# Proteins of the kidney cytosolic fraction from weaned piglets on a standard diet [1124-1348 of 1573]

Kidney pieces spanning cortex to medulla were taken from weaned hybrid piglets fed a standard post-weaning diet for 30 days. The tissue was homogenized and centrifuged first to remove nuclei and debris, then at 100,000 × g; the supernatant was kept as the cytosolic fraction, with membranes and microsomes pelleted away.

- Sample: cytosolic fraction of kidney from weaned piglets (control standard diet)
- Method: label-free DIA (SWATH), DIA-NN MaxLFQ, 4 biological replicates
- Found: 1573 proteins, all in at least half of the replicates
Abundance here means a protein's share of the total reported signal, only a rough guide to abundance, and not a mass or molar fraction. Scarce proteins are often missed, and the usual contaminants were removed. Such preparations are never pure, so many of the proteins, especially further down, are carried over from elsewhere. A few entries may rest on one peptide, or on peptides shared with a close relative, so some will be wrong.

rank	gene	name	abundance (%)	found in
1124	PAIP1		0.014	4/4
1125	CIAO2B		0.013	4/4
1126	GNB2		0.013	4/4
1127	CBX1		0.013	4/4
1128	PLEC		0.013	3/4
1129	PSMB4		0.013	4/4
1130	SERPIND1		0.013	4/4
1131	KLC4		0.013	4/4
1132	MAP2K2		0.013	4/4
1133	PPM1A		0.013	4/4
1134	CSRP1		0.013	4/4
1135	APPL1		0.013	4/4
1136	DERA		0.013	4/4
1137	GART		0.013	4/4
1138	PGP		0.013	4/4
1139	NAGK		0.013	4/4
1140	GFM2		0.013	4/4
1141	RPS19		0.013	4/4
1142	MRI1		0.013	4/4
1143	MMUT		0.013	4/4
1144	CIAPIN1		0.013	4/4
1145	WARS1		0.013	4/4
1146	IARS2		0.013	4/4
1147	EIF4G1		0.013	4/4
1148	PPP1CC		0.013	4/4
1149	ACE		0.013	4/4
1150	HPD		0.013	4/4
1151	LAMB1		0.013	4/4
1152	UNC45A		0.013	4/4
1153	MSH4		0.013	3/4
1154	LRRFIP1		0.013	4/4
1155	DDO		0.013	4/4
1156	PRKAR2B		0.013	4/4
1157	GALNS		0.013	4/4
1158	CASKIN1		0.013	4/4
1159	PSMB7		0.013	4/4
1160	SHTN1		0.013	4/4
1161	ATP6V1C1		0.013	4/4
1162	RHCG		0.013	4/4
1163	SAE1		0.013	4/4
1164	TPD52L2		0.013	4/4
1165	MYO6		0.013	4/4
1166	COQ9		0.013	4/4
1167	HMBS		0.013	4/4
1168	BSG		0.013	4/4
1169	PALM3		0.013	4/4
1170	MYO1C		0.013	4/4
1171	PM20D2		0.013	4/4
1172	MAPK3		0.013	4/4
1173	KANK1		0.013	3/4
1174	BIN1		0.012	4/4
1175	PGM3		0.012	4/4
1176	EIF2A		0.012	4/4
1177	QRICH1		0.012	4/4
1178	EMILIN1		0.012	4/4
1179	ARF6		0.012	4/4
1180	EIF2B3		0.012	4/4
1181	DDX17		0.012	4/4
1182	ERP29		0.012	4/4
1183	GCN1		0.012	4/4
1184	SEPTIN8		0.012	4/4
1185	PYGB		0.012	4/4
1186	NIBAN2		0.012	4/4
1187	IARS1		0.012	4/4
1188	RUFY1		0.012	4/4
1189	COPS5		0.012	4/4
1190	PDLIM5		0.012	4/4
1191	EIF2S1		0.012	4/4
1192	LARS1		0.012	4/4
1193	CLEC3B		0.012	4/4
1194	SNX30		0.012	4/4
1195	PACSIN2		0.012	4/4
1196	MYG1		0.012	4/4
1197	ACAD8		0.012	4/4
1198	RPL11		0.012	4/4
1199	F2		0.012	4/4
1200	LAMC1		0.012	4/4
1201	SUGT1		0.012	4/4
1202	SARS1		0.012	4/4
1203	COL18A1		0.012	4/4
1204	ACTR1A		0.012	4/4
1205	NANS		0.012	4/4
1206	PLIN3		0.012	4/4
1207	YKT6		0.012	3/4
1208	CNN1		0.012	4/4
1209	PDAP1		0.012	4/4
1210	GFM1		0.012	4/4
1211	UBE3A		0.012	4/4
1212	PPAT		0.012	4/4
1213	DDX6		0.012	4/4
1214	GPS1		0.012	4/4
1215	SAFB2		0.012	4/4
1216	GALT		0.012	4/4
1217	IGBP1		0.012	4/4
1218	HNRNPUL1		0.012	4/4
1219	RAB11B		0.012	3/4
1220	EIF5		0.012	4/4
1221	BCAT1		0.012	4/4
1222	SRSF3		0.012	4/4
1223	RPS15A		0.012	4/4
1224	GFUS		0.012	4/4
1225	EXOC2		0.012	4/4
1226	AP3D1		0.012	4/4
1227	SNX4		0.012	4/4
1228	FHIT		0.012	4/4
1229	PFKP		0.012	4/4
1230	GATD1		0.011	4/4
1231	NAP1L4		0.011	4/4
1232	PRKCSH		0.011	4/4
1233	EHD4		0.011	4/4
1234	PURA		0.011	4/4
1235	PAPSS1		0.011	3/4
1236	RPLP0		0.011	4/4
1237	C10H9orf64		0.011	4/4
1238	SEPHS1		0.011	4/4
1239	MECP2		0.011	4/4
1240	EIF3A		0.011	4/4
1241	COPS7A		0.011	4/4
1242	AIMP2		0.011	4/4
1243	SEC22B		0.011	4/4
1244	GLYCTK		0.011	4/4
1245	UBA2		0.011	4/4
1246	APOA4		0.011	4/4
1247	ZYX		0.011	4/4
1248	EIF5B		0.011	4/4
1249	STBD1		0.011	4/4
1250	TOM1L1		0.011	4/4
1251	ARIH1		0.011	4/4
1252	C1QBP		0.011	4/4
1253	EIF3E		0.011	4/4
1254	PRPS1		0.011	4/4
1255	ALYREF		0.011	4/4
1256	TSTD1		0.011	4/4
1257	GGH		0.011	4/4
1258	CRKL		0.011	4/4
1259	RPL28		0.011	4/4
1260	COL6A3		0.011	4/4
1261	C4A		0.01	4/4
1262	PALS1		0.01	4/4
1263	RRM2B		0.01	4/4
1264	CREG1		0.01	4/4
1265	ERP44		0.01	4/4
1266	CSNK2A1		0.01	4/4
1267	CAPG		0.01	4/4
1268	CLYBL		0.01	4/4
1269	MCEE		0.01	4/4
1270	GCLM		0.01	4/4
1271	PARP1		0.01	4/4
1272	PPM1B		0.01	4/4
1273	RPS6KA3		0.01	4/4
1274	ADK		0.01	4/4
1275	LRPPRC		0.01	4/4
1276	LOC106504547	Serpin domain-containing protein	0.01	3/4
1277	MATR3		0.01	4/4
1278	ARPIN		0.01	4/4
1279	DYNC1LI1		0.01	4/4
1280	LAMA5		0.01	4/4
1281	VASP		0.01	4/4
1282	TJP2		0.01	4/4
1283	RPRD1B		0.01	4/4
1284	RBM39		0.01	4/4
1285	SLC4A1		0.01	4/4
1286	DBN1		0.01	4/4
1287	PRKAR1A		0.01	4/4
1288	FKBP15		0.0099	4/4
1289	NID1		0.0099	4/4
1290	STUB1		0.0099	4/4
1291	LAMTOR5		0.0099	4/4
1292	RTCB		0.0099	4/4
1293	ECI1		0.0099	4/4
1294	FADD		0.0099	4/4
1295	RPL9		0.0099	4/4
1296	GOLGB1		0.0099	4/4
1297	SRP54		0.0099	4/4
1298	COPS6		0.0098	4/4
1299	EPS15		0.0098	4/4
1300	RPS20		0.0098	4/4
1301	PURB		0.0098	4/4
1302	EIF3D		0.0098	4/4
1303	AP1G1		0.0097	4/4
1304	GALE		0.0097	4/4
1305	BAG3		0.0097	3/4
1306	COL14A1		0.0097	4/4
1307	DNAJB1		0.0096	4/4
1308	CUL5		0.0096	4/4
1309	HACL1		0.0095	4/4
1310	SND1		0.0095	4/4
1311	ADRM1		0.0095	4/4
1312	PPP6R3		0.0094	4/4
1313	ENOPH1		0.0094	4/4
1314	PITPNB		0.0094	4/4
1315	DNAJA1		0.0094	4/4
1316	RPL14		0.0094	4/4
1317	DIS3		0.0094	3/4
1318	SNX1		0.0094	4/4
1319	SREK1		0.0094	4/4
1320	PDXDC1		0.0093	4/4
1321	G3BP2		0.0093	4/4
1322	RTCA		0.0093	4/4
1323	DAG1		0.0093	4/4
1324	ETF1		0.0093	4/4
1325	FNDC3A		0.0093	2/4
1326	EFTUD2		0.0093	4/4
1327	DIABLO		0.0093	4/4
1328	DBNL		0.0092	4/4
1329	CIRBP		0.0092	4/4
1330	WDR4		0.0092	3/4
1331	PRODH2		0.0092	4/4
1332	SH3BGRL2		0.0092	4/4
1333	LHPP		0.0091	3/4
1334	PCNP		0.0091	4/4
1335	MVP		0.0091	4/4
1336	PLAA		0.0091	4/4
1337	CRACD		0.0091	4/4
1338	CNOT1		0.009	4/4
1339	RAB6A		0.009	2/4
1340	CUL3		0.009	3/4
1341	SEC23B		0.009	3/4
1342	EFHD2		0.0089	4/4
1343	MAP7		0.0089	4/4
1344	RBM47		0.0089	4/4
1345	EPB41		0.0089	4/4
1346	NUCB1		0.0089	4/4
1347	NEURL4		0.0089	4/4
1348	HGS		0.0089	4/4